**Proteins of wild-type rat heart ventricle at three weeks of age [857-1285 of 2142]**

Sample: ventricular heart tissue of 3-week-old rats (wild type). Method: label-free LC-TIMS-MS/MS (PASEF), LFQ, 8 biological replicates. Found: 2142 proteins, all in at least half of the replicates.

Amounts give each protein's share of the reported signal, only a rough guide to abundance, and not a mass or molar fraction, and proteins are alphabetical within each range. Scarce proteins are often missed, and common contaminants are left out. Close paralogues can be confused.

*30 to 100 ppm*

| Gene | Description |
| --- | --- |
| Aarsd1 | Alanyl-tRNA editing protein Aarsd1 |
| Abcb7 | Iron-sulfur clusters transporter ABCB7, mitochondrial |
| Abcf1 | ATP-binding cassette sub-family F member 1 |
| Abhd10 | Palmitoyl-protein thioesterase ABHD10, mitochondrial |
| Acaa1a/Acaa1b | 3-ketoacyl-CoA thiolase A, peroxisomal |
| Acaca | Acetyl-CoA carboxylase 1 |
| Acly | ATP-citrate synthase |
| Acp1 | Low molecular weight phosphotyrosine protein phosphatase |
| Adcy6 | Adenylate cyclase type 6 |
| Add3 | Gamma-adducin |
| Adhfe1 | Hydroxyacid-oxoacid transhydrogenase, mitochondrial |
| Adk | Adenosine kinase |
| Adrm1 | Proteasomal ubiquitin receptor ADRM1 |
| Afdn | Afadin |
| Ago2 | Protein argonaute-2 |
| Aimp2 | Aminoacyl tRNA synthase complex-interacting multifunctional protein 2 |
| Akap1 | A-kinase anchor protein 1, mitochondrial |
| Akap12 | A-kinase anchor protein 12 |
| Akr1b7 | Aldo-keto reductase family 1 member B7 |
| Akt1 | RAC-alpha serine/threonine-protein kinase |
| Alad | Delta-aminolevulinic acid dehydratase |
| Aldh1a1 | Aldehyde dehydrogenase 1A1 |
| Aldh3a2 | Aldehyde dehydrogenase family 3 member A2 |
| Ambp | Protein AMBP |
| Ankrd1 | Ankyrin repeat domain-containing protein 1 |
| Anp32e | Acidic leucine-rich nuclear phosphoprotein 32 family member E |
| Anxa4 | Annexin A4 |
| Aoc3 | Amine oxidase [copper-containing] 3 |
| Ap1m1 | AP-1 complex subunit mu-1 |
| Ap2m1 | AP-2 complex subunit mu |
| Ap3m1 | AP-3 complex subunit mu-1 |
| Apex1 | DNA repair nuclease/redox regulator APEX1 |
| Apoh | Beta-2-glycoprotein 1 |
| Aqp1 | Aquaporin-1 |
| Arfgap2 | ADP-ribosylation factor GTPase-activating protein 2 |
| Arl8b | ADP-ribosylation factor-like protein 8B |
| Armt1 | Damage-control phosphatase ARMT1 |
| Arpc1a | Actin-related protein 2/3 complex subunit 1A |
| Asah1 | Acid ceramidase |
| Atp1a2 | Sodium/potassium-transporting ATPase subunit alpha-2 |
| Atp2b1 | Plasma membrane calcium-transporting ATPase 1 |
| Atp5if1 | ATPase inhibitor, mitochondrial |
| Atp6v1e1 | V-type proton ATPase subunit E 1 |
| Atxn10 | Ataxin-10 |
| Bag6 | Large proline-rich protein BAG6 |
| Bckdk | Branched-chain alpha-ketoacid dehydrogenase kinase |
| Blmh | Bleomycin hydrolase |
| Bnip1 | Vesicle transport protein SEC20 |
| Cacna2d1 | Voltage-dependent calcium channel subunit alpha-2/delta-1 |
| Cacnb2 | Voltage-dependent L-type calcium channel subunit beta-2 |
| Cacybp | Calcyclin-binding protein |
| Cald1 | Non-muscle caldesmon |
| Calu | Calumenin |
| Capg | Macrophage-capping protein |
| Capn2 | Calpain-2 catalytic subunit |
| Cavin3 | Caveolae-associated protein 3 |
| Cbr4 | 3-oxoacyl-[acyl-carrier-protein] reductase |
| Ccdc47 | PAT complex subunit CCDC47 |
| Ccdc51 | Mitochondrial potassium channel |
| Cd48 | CD48 antigen |
| Cd93 | Complement component C1q receptor |
| Cdc5l | Cell division cycle 5-like protein |
| Cds2 | Phosphatidate cytidylyltransferase 2 |
| Cdv3 | Protein CDV3 homolog |
| CEFIP | Cardiac-enriched FHL2-interacting protein |
| Celf1 | CUGBP Elav-like family member 1 |
| Celf2 | CUGBP Elav-like family member 2 |
| Clasp2 | CLIP-associating protein 2 |
| Clic5 | Chloride intracellular channel protein 5 |
| Clpb | Mitochondrial disaggregase |
| Clpx | ATP-dependent clpX-like chaperone, mitochondrial |
| Cltb | Clathrin light chain B |
| Clu | Clusterin |
| Cmbl | Carboxymethylenebutenolidase homolog |
| Cnbp | CCHC-type zinc finger nucleic acid binding protein |
| Cnn3 | Calponin-3 |
| Comt | Catechol O-methyltransferase |
| Copg2 | Coatomer subunit gamma-2 |
| Cops2 | COP9 signalosome complex subunit 2 |
| Cops3 | COP9 signalosome complex subunit 3 |
| Coq7 | NADPH-dependent 3-demethoxyubiquinone 3-hydroxylase, mitochondrial |
| Cox6a1 | Cytochrome c oxidase subunit 6A1, mitochondrial |
| Cox6a2 | Cytochrome c oxidase subunit 6A2, mitochondrial |
| Cpne7/Cpne9 | Copine-7 |
| Cpq | Carboxypeptidase Q |
| Crym | Ketimine reductase mu-crystallin |
| Cryz | Quinone oxidoreductase |
| Csnk2a1 | Casein kinase II subunit alpha |
| Csnk2b | Casein kinase II subunit beta |
| Csrp1 | Cysteine and glycine-rich protein 1 |
| Ctbp1 | C-terminal-binding protein 1 |
| Ctsb | Cathepsin B |
| Ctsl | Procathepsin L |
| Cttn | Src substrate cortactin |
| Cxadr | Coxsackievirus and adenovirus receptor homolog |
| Cyb5a | Cytochrome b5 |
| Cyb5b | Cytochrome b5 type B |
| Cyb5r1 | NADH-cytochrome b5 reductase 1 |
| Dbnl | Drebrin-like protein |
| Dcakd | Dephospho-CoA kinase domain-containing protein |
| Dctn4 | Dynactin subunit 4 |
| Ddah1 | N(G),N(G)-dimethylarginine dimethylaminohydrolase 1 |
| Ddc | Aromatic-L-amino-acid decarboxylase |
| Ddx46 | Probable ATP-dependent RNA helicase DDX46 |
| Dek | Protein DEK |
| Dlg1 | Disks large homolog 1 |
| Dnaja1 | DnaJ homolog subfamily A member 1 |
| Dnaja2 | DnaJ homolog subfamily A member 2 |
| Dnajb6 | DnaJ homolog subfamily B member 6 |
| Dpp3 | Dipeptidyl peptidase 3 |
| Dtnb | Dystrobrevin beta |
| Dut | Deoxyuridine 5'-triphosphate nucleotidohydrolase |
| Dync1li1 | Cytoplasmic dynein 1 light intermediate chain 1 |
| Echdc3 | Enoyl-CoA hydratase domain-containing protein 3, mitochondrial |
| Edc4 | Enhancer of mRNA-decapping protein 4 |
| Efhd2 | EF-hand domain-containing protein D2 |
| Eif3g | Eukaryotic translation initiation factor 3 subunit G |
| Eif3i | Eukaryotic translation initiation factor 3 subunit I |
| Eif4e | Eukaryotic translation initiation factor 4E |
| Eif5 | Eukaryotic translation initiation factor 5 |
| Eif6 | Eukaryotic translation initiation factor 6 |
| Elob | Elongin-B |
| Elp1 | Elongator complex protein 1 |
| Emc2 | ER membrane protein complex subunit 2 |
| Emd | Emerin |
| Eml1 | Echinoderm microtubule-associated protein-like 1 |
| Eml2 | Echinoderm microtubule-associated protein-like 2 |
| Epn1 | Epsin-1 |
| Erc1 | ELKS/Rab6-interacting/CAST family member 1 |
| Erlin2 | Erlin-2 |
| Ero1a | ERO1-like protein alpha |
| Erp29 | Endoplasmic reticulum resident protein 29 |
| Esam | Endothelial cell-selective adhesion molecule |
| Esyt1 | Extended synaptotagmin-1 |
| Etf1 | Eukaryotic peptide chain release factor subunit 1 |
| Exosc9 | Exosome complex component RRP45 |
| Faf1 | FAS-associated factor 1 |
| Fahd1 | Oxaloacetate tautomerase FAHD1, mitochondrial |
| Fasn | Fatty acid synthase |
| Fbl | rRNA 2'-O-methyltransferase fibrillarin |
| Fbln5 | Fibulin-5 |
| Fbxo3 | F-box only protein 3 |
| Fdx1 | Adrenodoxin, mitochondrial |
| Fgf1 | Fibroblast growth factor 1 |
| Fkbp8 | Peptidyl-prolyl cis-trans isomerase FKBP8 |
| Fubp1 | Far upstream element-binding protein 1 |
| Fxn | Frataxin, mitochondrial |
| G6pdx | Glucose-6-phosphate 1-dehydrogenase |
| Gars1 | Glycine--tRNA ligase |
| Gfm2 | Ribosome-releasing factor 2, mitochondrial |
| Gimap4 | GTPase IMAP family member 4 |
| Glg1 | Golgi apparatus protein 1 |
| Gnao1 | Guanine nucleotide-binding protein G(o) subunit alpha |
| Gnaq | Guanine nucleotide-binding protein G(q) subunit alpha |
| Gnas | Guanine nucleotide-binding protein G(s) subunit alpha isoforms short |
| Gpam | Glycerol-3-phosphate acyltransferase 1, mitochondrial |
| Gps1 | COP9 signalosome complex subunit 1 |
| Gpsm1 | G-protein-signaling modulator 1 |
| Gpx3 | Glutathione peroxidase 3 |
| Gpx4 | Phospholipid hydroperoxide glutathione peroxidase |
| Grb2 | Growth factor receptor-bound protein 2 |
| Grn | Progranulin |
| Gsta4 | Glutathione S-transferase alpha-4 |
| Gsto1 | Glutathione S-transferase omega-1 |
| Gstt2 | Glutathione S-transferase theta-2 |
| Gtf2i | General transcription factor II-I |
| H1-1 | Histone H1.1 |
| Hagh | Hydroxyacylglutathione hydrolase, mitochondrial |
| Hdgf | Hepatoma-derived growth factor |
| Hmbs | Porphobilinogen deaminase |
| Hmgb2 | High mobility group protein B2 |
| Hnrnpdl | Heterogeneous nuclear ribonucleoprotein D-like |
| Hnrnph2 | Heterogeneous nuclear ribonucleoprotein H2 |
| Hsd17b8 | (3R)-3-hydroxyacyl-CoA dehydrogenase |
| Hspa13 | Heat shock 70 kDa protein 13 |
| Hspa1b/Hspa1a | Heat shock 70 kDa protein 1B |
| Hspb3 | Heat shock protein beta-3 |
| Hsph1 | Heat shock protein 105 kDa |
| Iah1 | Isoamyl acetate-hydrolyzing esterase 1 homolog |
| Igh-1a | Ig gamma-2B chain C region |
| Ik | Protein Red |
| Ilf2 | Interleukin enhancer-binding factor 2 |
| Ilf3 | Interleukin enhancer-binding factor 3 |
| Impa1 | Inositol monophosphatase 1 |
| Impa2 | Inositol monophosphatase 2 |
| Itga1 | Integrin alpha-1 |
| Itgb6 | Integrin beta-6 |
| Itpa | Inosine triphosphate pyrophosphatase |
| Khdrbs1 | KH domain-containing, RNA-binding, signal transduction-associated protein 1 |
| Klc1 | Kinesin light chain 1 |
| Kyat1 | Kynurenine--oxoglutarate transaminase 1 |
| Lactb2 | Endoribonuclease LACTB2 |
| Lamp1 | Lysosome-associated membrane glycoprotein 1 |
| Lamtor1 | Ragulator complex protein LAMTOR1 |
| Lancl1 | Glutathione S-transferase LANCL1 |
| Lasp1 | LIM and SH3 domain protein 1 |
| Lbr | Delta(14)-sterol reductase LBR |
| Lin7c | Protein lin-7 homolog C |
| Lipe | Hormone-sensitive lipase |
| Lman1 | Protein ERGIC-53 |
| Lpl | Lipoprotein lipase |
| Lpp | Lipoma-preferred partner homolog |
| Lrrc39 | Leucine-rich repeat-containing protein 39 |
| Lrrc59 | Leucine-rich repeat-containing protein 59 |
| Lzic | Protein LZIC |
| Man2c1 | Alpha-mannosidase 2C1 |
| Maoa | Amine oxidase [flavin-containing] A |
| Map1b | Microtubule-associated protein 1B |
| Map1lc3a | Microtubule-associated protein 1 light chain 3 alpha |
| Mapk3 | Mitogen-activated protein kinase 3 |
| Mapk8ip3 | C-Jun-amino-terminal kinase-interacting protein 3 |
| Mapre2 | Microtubule-associated protein RP/EB family member 2 |
| Mapt | Microtubule-associated protein tau |
| Marcks | Myristoylated alanine-rich C-kinase substrate |
| Mcam | Cell surface glycoprotein MUC18 |
| Mff | Mitochondrial fission factor |
| Mipep | Mitochondrial intermediate peptidase |
| Mob4 | MOB-like protein phocein |
| Mogs | Mannosyl-oligosaccharide glucosidase |
| Mpi | Mannose-6-phosphate isomerase |
| Mpp7 | MAGUK p55 subfamily member 7 |
| Mpv17 | Mitochondrial inner membrane protein Mpv17 |
| Mri1 | Methylthioribose-1-phosphate isomerase |
| Mrpl11 | Large ribosomal subunit protein uL11m |
| Mrpl16 | Large ribosomal subunit protein uL16m |
| Mrpl37 | Large ribosomal subunit protein mL37 |
| Mrpl38 | Large ribosomal subunit protein mL38 |
| Mrpl40 | Large ribosomal subunit protein mL40 |
| Mrpl41 | Large ribosomal subunit protein mL41 |
| Mrps25 | Small ribosomal subunit protein mS25 |
| Mrps26 | Small ribosomal subunit protein mS26 |
| Mrps7 | Small ribosomal subunit protein uS7m |
| Mtdh | Protein LYRIC |
| Mtm1 | Myotubularin |
| Mtpn | Myotrophin |
| Mybbp1a | Myb-binding protein 1A |
| Myl9 | Myosin regulatory light polypeptide 9 |
| Myo1b | Unconventional myosin-Ib |
| Nadk2 | NAD kinase 2, mitochondrial |
| Naga | Alpha-N-acetylgalactosaminidase |
| Nap1l1 | Nucleosome assembly protein 1-like 1 |
| Napa | Alpha-soluble NSF attachment protein |
| Nasp | Nuclear autoantigenic sperm protein |
| Naxd | ATP-dependent (S)-NAD(P)H-hydrate dehydratase |
| Naxe | NAD(P)H-hydrate epimerase |
| Ndufaf3 | NADH dehydrogenase [ubiquinone] 1 alpha subcomplex assembly factor 3 |
| Ndufaf4 | NADH dehydrogenase [ubiquinone] 1 alpha subcomplex assembly factor 4 |
| Ndufaf6 | NADH dehydrogenase (ubiquinone) complex I, assembly factor 6 |
| Ndufaf7 | Protein arginine methyltransferase NDUFAF7, mitochondrial |
| Nes | Nestin |
| Nf1 | Neurofibromin |
| Nfs1 | Cysteine desulfurase |
| Nherf2 | Na(+)/H(+) exchange regulatory cofactor NHE-RF2 |
| Nlrx1 | NLR family member X1 |
| Nol3 | Nucleolar protein 3 |
| Nop58 | Nucleolar protein 58 |
| Nos3 | Nitric oxide synthase 3 |
| Nrdc | Nardilysin |
| Nsf | Vesicle-fusing ATPase |
| Nt5e | 5'-nucleotidase |
| Nudc | Nuclear migration protein nudC |
| Nudt21 | Cleavage and polyadenylation specificity factor subunit 5 |
| Nup210 | Nuclear pore membrane glycoprotein 210 |
| Nup85 | Nuclear pore complex protein Nup85 |
| Nutf2 | Nuclear transport factor 2 |
| Oplah | 5-oxoprolinase |
| Osgep | tRNA N6-adenosine threonylcarbamoyltransferase |
| Otub1 | Ubiquitin thioesterase OTUB1 |
| P01836 | Ig kappa chain C region, A allele |
| Pafah1b1 | Platelet-activating factor acetylhydrolase IB subunit alpha |
| Pafah1b2 | Platelet-activating factor acetylhydrolase IB subunit alpha2 |
| Pak2 | Serine/threonine-protein kinase PAK 2 |
| Pank4 | 4'-phosphopantetheine phosphatase |
| Parva | Alpha-parvin |
| Pc | Pyruvate carboxylase, mitochondrial |
| Pcyt1a/Pcyt1b | Choline-phosphate cytidylyltransferase A |
| Pdcd6 | Programmed cell death protein 6 |
| Pdp1 | [Pyruvate dehydrogenase [acetyl-transferring]]-phosphatase 1, mitochondrial |
| Pecam1 | Platelet endothelial cell adhesion molecule |
| Pfdn2 | Prefoldin subunit 2 |
| Pfkl | ATP-dependent 6-phosphofructokinase, liver type |
| Pgd | 6-phosphogluconate dehydrogenase, decarboxylating |
| Pgp | Glycerol-3-phosphate phosphatase |
| Phldb1 | Pleckstrin homology-like domain family B member 1 |
| Picalm | Phosphatidylinositol-binding clathrin assembly protein |
| Pigs | GPI-anchor transamidase component PIGS |
| Pitpna | Phosphatidylinositol transfer protein alpha isoform |
| Pitpnb | Phosphatidylinositol transfer protein beta isoform |
| Plbd1 | Phospholipase B-like 1 |
| Plcb4 | 1-phosphatidylinositol 4,5-bisphosphate phosphodiesterase beta-4 |
| Plcg1 | 1-phosphatidylinositol 4,5-bisphosphate phosphodiesterase gamma-1 |
| Plin5 | Perilipin-5 |
| Plod2 | Procollagen-lysine,2-oxoglutarate 5-dioxygenase 2 |
| Pnpo | Pyridoxine-5'-phosphate oxidase |
| Podxl | Podocalyxin |
| Ppat | Amidophosphoribosyltransferase |
| Ppid | Peptidyl-prolyl cis-trans isomerase D |
| Ppm1a | Protein phosphatase 1A |
| Ppm1f | Protein phosphatase 1F |
| Ppm1g | Protein phosphatase 1G |
| Ppp1ca | Serine/threonine-protein phosphatase PP1-alpha catalytic subunit |
| Ppp3ca | Protein phosphatase 3 catalytic subunit alpha |
| Ppp5c | Serine/threonine-protein phosphatase 5 |
| Prelp | Prolargin |
| Prkag1 | 5'-AMP-activated protein kinase subunit gamma-1 |
| Prmt1 | Protein arginine N-methyltransferase 1 |
| Prpf6 | Pre-mRNA-processing factor 6 |
| Prpsap2 | Phosphoribosyl pyrophosphate synthase-associated protein 2 |
| Psma7 | Proteasome subunit alpha type-7 |
| Psmb2 | Proteasome subunit beta type-2 |
| Psmb3 | Proteasome subunit beta type-3 |
| Psmb5 | Proteasome subunit beta type-5 |
| Psmb6 | Proteasome subunit beta type-6 |
| Psmd13 | 26S proteasome non-ATPase regulatory subunit 13 |
| Psme2 | Proteasome activator complex subunit 2 |
| Pspc1 | Paraspeckle component 1 |
| Ptbp2 | Polypyrimidine tract-binding protein 2 |
| Ptgis | Prostacyclin synthase |
| Ptms | Parathymosin |
| Ptpmt1 | Phosphatidylglycerophosphatase and protein-tyrosine phosphatase 1 |
| Ptprs | Receptor-type tyrosine-protein phosphatase S |
| Pxn | Paxillin |
| Qrsl1 | Glutamyl-tRNA(Gln) amidotransferase subunit A, mitochondrial |
| Rab12 | Ras-related protein Rab-12 |
| Rab18 | Ras-related protein Rab-18 |
| Rab21 | Ras-related protein Rab-21 |
| Rab5a | Ras-related protein Rab-5A |
| Rab6a | Ras-related protein Rab-6A |
| Rabggta | Geranylgeranyl transferase type-2 subunit alpha |
| Rad23b | UV excision repair protein RAD23 homolog B |
| Rbbp7 | Histone-binding protein RBBP7 |
| Rbm20 | RNA-binding protein 20 |
| Reep5 | Receptor expression-enhancing protein 5 |
| Rhot2 | Mitochondrial Rho GTPase 2 |
| Rock1 | Rho-associated protein kinase 1 |
| Rpl14 | Large ribosomal subunit protein eL14 |
| Rpl15 | Large ribosomal subunit protein eL15 |
| Rpl18a | Large ribosomal subunit protein eL20 |
| Rpl26 | Large ribosomal subunit protein uL24 |
| Rpl29 | Large ribosomal subunit protein eL29 |
| Rpl30 | Large ribosomal subunit protein eL30 |
| Rpl32 | Large ribosomal subunit protein eL32 |
| Rpl35 | Large ribosomal subunit protein uL29 |
| Rpl35a | Large ribosomal subunit protein eL33 |
| Rps24 | Small ribosomal subunit protein eS24 |
| Rps26 | Small ribosomal subunit protein eS26 |
| Rras | Ras-related protein R-Ras |
| S100a4 | Protein S100-A4 |
| Sacm1l | Phosphatidylinositol-3-phosphatase SAC1 |
| Sae1 | SUMO-activating enzyme subunit 1 |
| Safb | Scaffold attachment factor B1 |
| Scamp1 | Secretory carrier-associated membrane protein 1 |
| Scarb2 | Lysosome membrane protein 2 |
| Scfd1 | Sec1 family domain-containing protein 1 |
| Scpep1 | Retinoid-inducible serine carboxypeptidase |
| Sec22b | Vesicle-trafficking protein SEC22b |
| Septin8 | Septin-8 |
| Sgta | Small glutamine-rich tetratricopeptide repeat-containing protein alpha |
| Sh3kbp1 | SH3 domain-containing kinase-binding protein 1 |
| Sirt5 | NAD-dependent protein deacylase sirtuin-5, mitochondrial |
| Skic8 | Superkiller complex protein 8 |
| Skp1 | S-phase kinase-associated protein 1 |
| Slc25a46 | Mitochondrial outer membrane protein SLC25A46 |
| Slc25a51 | Mitochondrial nicotinamide adenine dinucleotide transporter SLC25A51 |
| Slc2a4 | Solute carrier family 2, facilitated glucose transporter member 4 |
| Smc3 | Structural maintenance of chromosomes protein 3 |
| Smim20 | Small integral membrane protein 20 |
| Smyd2 | N-lysine methyltransferase SMYD2 |
| Snap23 | Synaptosomal-associated protein 23 |
| Snx27 | Sorting nexin-27 |
| Snx5 | Sorting nexin-5 |
| Sparc | SPARC |
| Spr | Sepiapterin reductase |
| Spryd4 | SPRY domain-containing protein 4 |
| Sptbn2 | Spectrin beta chain, non-erythrocytic 2 |
| Srp54 | Signal recognition particle subunit SRP54 |
| Ssb | Lupus La protein homolog |
| Ssr4 | Translocon-associated protein subunit delta |
| Ssrp1 | FACT complex subunit SSRP1 |
| Strn | Striatin |
| Strn3 | Striatin-3 |
| Sugt1 | Protein SGT1 homolog |
| Surf1 | Surfeit locus protein 1 |
| Syngr2 | Synaptogyrin-2 |
| Taco1 | Translational activator of cytochrome c oxidase 1 |
| Tars1 | Threonine--tRNA ligase 1, cytoplasmic |
| Tars2 | Threonine--tRNA ligase, mitochondrial |
| Tbca | Tubulin-specific chaperone A |
| Tbrg4 | FAST kinase domain-containing protein 4 |
| Tecr | Very-long-chain enoyl-CoA reductase |
| Tfam | Transcription factor A, mitochondrial |
| Tgfb1i1 | Transforming growth factor beta-1-induced transcript 1 protein |
| Timm22 | Mitochondrial import inner membrane translocase subunit Tim22 |
| Tmed9 | Transmembrane emp24 domain-containing protein 9 |
| Tmem11 | Transmembrane protein 11, mitochondrial |
| Tmem38a | Trimeric intracellular cation channel type A |
| Tmlhe | Trimethyllysine dioxygenase, mitochondrial |
| Tmx2 | Thioredoxin-related transmembrane protein 2 |
| Top1 | DNA topoisomerase 1 |
| Tpd52l2 | Tumor protein D54 |
| Tppp | Tubulin polymerization-promoting protein |
| Tppp3 | Tubulin polymerization-promoting protein family member 3 |
| Trio | Triple functional domain protein |
| Tsc22d4 | TSC22 domain family protein 4 |
| Tuba1a | Tubulin alpha-1A chain |
| Txnrd1 | Thioredoxin reductase 1, cytoplasmic |
| Uba3 | NEDD8-activating enzyme E1 catalytic subunit |
| Ube2d3 | Ubiquitin-conjugating enzyme E2 D3 |
| Ube2v2 | Ubiquitin-conjugating enzyme E2 variant 2 |
| Ubxn4 | UBX domain-containing protein 4 |
| Uchl3 | Ubiquitin carboxyl-terminal hydrolase isozyme L3 |
| Ufd1 | Ubiquitin recognition factor in ER-associated degradation protein 1 |
| Ufl1 | E3 UFM1-protein ligase 1 |
| Ufm1 | Ubiquitin-fold modifier 1 |
| Uqcc2 | Ubiquinol-cytochrome-c reductase complex assembly factor 2 |
| Urod | Uroporphyrinogen decarboxylase |
| Usp10 | Ubiquitin carboxyl-terminal hydrolase 10 |
| Usp15 | Ubiquitin carboxyl-terminal hydrolase 15 |
| Usp2 | Ubiquitin carboxyl-terminal hydrolase 2 |
| Usp28 | Ubiquitin carboxyl-terminal hydrolase 28 |
| Usp7 | Ubiquitin carboxyl-terminal hydrolase 7 |
| Vamp3 | Vesicle-associated membrane protein 3 |
| Vps26a | Vacuolar protein sorting-associated protein 26A |
| Vps29 | Vacuolar protein sorting-associated protein 29 |
| Vps4a | Vacuolar protein sorting-associated protein 4A |
| Xdh | Xanthine dehydrogenase/oxidase |
| Xpnpep3 | Xaa-Pro aminopeptidase 3 |
| Yars1 | Tyrosine--tRNA ligase, cytoplasmic |
| Yme1l1 | ATP-dependent zinc metalloprotease YME1L1 |